ghdc (GH3 domain containing), Danio rerio [ENSDARP00000122067]

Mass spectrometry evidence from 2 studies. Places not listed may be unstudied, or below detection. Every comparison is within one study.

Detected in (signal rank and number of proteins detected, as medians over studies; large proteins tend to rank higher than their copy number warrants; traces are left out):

- sperm [rank 2400 of 4700 (1 study)]
- ventricle [rank 2500 of 5000 (1 study)]
- atrium [rank 2800 of 5300 (1 study)]